## A0A0D3C8E5 Elongation factor 1-alpha, Brassica oleracea

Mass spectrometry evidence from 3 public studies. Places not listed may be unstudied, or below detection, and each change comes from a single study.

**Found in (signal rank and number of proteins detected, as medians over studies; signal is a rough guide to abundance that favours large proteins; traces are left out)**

  fermented cabbage (microbial community with Brassica oleracea) | #2 of 1000 (1 study)
  leaf | #9 of 5200 (1 study)
  seedling | #15 of 120 (1 study)